**Lipid species in human breast cancer cell lines**

Breast cancer lines from the Cancer Cell Line Encyclopedia were cultured in vitro, washed with cold saline and extracted in isopropanol. A targeted panel of membrane and storage lipids was quantified by reversed-phase LC-MS in positive ion mode on a triple quadrupole. The lines span several breast cancer subtypes.

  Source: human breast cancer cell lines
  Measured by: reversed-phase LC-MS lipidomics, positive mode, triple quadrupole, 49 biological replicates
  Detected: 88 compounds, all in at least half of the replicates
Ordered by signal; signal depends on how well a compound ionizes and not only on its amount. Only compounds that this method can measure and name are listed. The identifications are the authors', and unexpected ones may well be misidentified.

| Rank | Compound |
| --- | --- |
| 1 | PC 34:1 |
| 2 | PC 32:1 |
| 3 | PC 36:2 |
| 4 | PC 34:2 |
| 5 | SM 34:1;O2 |
| 6 | PC 36:1 |
| 7 | SM 40:1;O2 |
| 8 | PC 36:4 |
| 9 | PC 36:3 |
| 10 | SM with a 22:1 acyl chain |
| 11 | PC 32:0 |
| 12 | SM with a 24:1 acyl chain |
| 13 | PC 38:5 |
| 14 | PC 38:4 |
| 15 | SM 34:2;O2 |
| 16 | LPC 16:0 |
| 17 | PC 32:2 |
| 18 | PC 38:6 |
| 19 | TG 52:2 |
| 20 | LPC 18:0 |
| 21 | PC 38:2 |
| 22 | LPC 20:3 |
| 23 | TG 50:1 |
| 24 | CE 18:1 |
| 25 | TG 50:2 |
| 26 | TG 52:3 |
| 27 | TG 54:3 |
| 28 | SM with a 14:0 acyl chain |
| 29 | TG 52:1 |
| 30 | SM with a 24:0 acyl chain |
| 31 | CE 20:4 |
| 32 | TG 54:2 |
| 33 | TG 48:1 |
| 34 | LPC 20:4 |
| 35 | TG 48:2 |
| 36 | LPC 18:1 |
| 37 | CE 18:2 |
| 38 | PC 34:3 |
| 39 | TG 54:4 |
| 40 | TG 54:6 |
| 41 | TG 50:3 |
| 42 | PC 34:4 |
| 43 | TG 54:5 |
| 44 | TG 56:6 |
| 45 | TG 56:8 |
| 46 | TG 46:1 |
| 47 | CE 22:6 |
| 48 | TG 56:3 |
| 49 | TG 52:4 |
| 50 | PC 40:6 |
| 51 | TG 56:5 |
| 52 | TG 46:2 |
| 53 | LPE 18:0 |
| 54 | TG 48:0 |
| 55 | SM with a 18:1 acyl chain |
| 56 | TG 56:7 |
| 57 | TG 52:5 |
| 58 | CE 16:1 |
| 59 | LPE 22:6 |
| 60 | TG 56:4 |
| 61 | SM with a 18:0 acyl chain |
| 62 | TG 46:0 |
| 63 | TG 58:7 |
| 64 | TG 54:7 |
| 65 | CE 16:0 |
| 66 | TG 50:0 |
| 67 | TG 58:6 |
| 68 | DG 34:1 |
| 69 | DG 36:1 |
| 70 | TG 54:1 |
| 71 | CE 20:5 |
| 72 | TG 48:3 |
| 73 | LPE 18:1 |
| 74 | TG 56:2 |
| 75 | DG 34:2 |
| 76 | CE 20:3 |
| 77 | TG 58:8 |
| 78 | LPC 22:6 |
| 79 | LPC 16:1 |
| 80 | DG 36:2 |
| 81 | LPE 16:0 |
| 82 | SM with a 18:2 acyl chain |
| 83 | CE 18:3 |
| 84 | CE 18:0 |
| 85 | LPE 20:4 |
| 86 | LPC 18:2 |
| 87 | CE 14:0 |
| 88 | LPC 14:0 |

Membrane phosphatidylcholines with one or two double bonds in total dominate the top, with sphingomyelins close behind. Triacylglycerols and cholesteryl esters, the stored neutral lipids of lipid droplets, follow further down. Intensities reflect ionization efficiency as well as abundance, so ranks between classes should be read with care.